== orf19.7499 Nicotinamide-nucleotide adenylyltransferase in Candida albicans ==

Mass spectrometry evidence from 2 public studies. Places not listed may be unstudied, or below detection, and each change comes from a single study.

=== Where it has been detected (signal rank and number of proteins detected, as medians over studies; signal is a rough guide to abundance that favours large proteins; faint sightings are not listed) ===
cultured cells | rank 1200 of 3300 (1 study)
bone marrow-derived macrophages (Mus musculus with Candida albicans) | rank 4700 of 9300 (1 study)

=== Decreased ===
Spider medium vs YNB minimal medium [Candida albicans SC5314 cells]: 1.6-fold (n=4)